Glucocorticoid modulatory element-binding protein 2 (Gmeb2) in Rattus norvegicus

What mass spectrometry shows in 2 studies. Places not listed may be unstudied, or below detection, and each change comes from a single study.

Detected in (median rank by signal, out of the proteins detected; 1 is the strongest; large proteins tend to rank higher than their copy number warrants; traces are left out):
• R28 cells — rank 2500 of 4200 (1 study)
• INS-1E cells — rank 5200 of 10000 (1 study)

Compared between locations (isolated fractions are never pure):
• cytoplasm vs total lysate, in Rattus norvegicus INS-1E cells: 3.7× lower (n=3)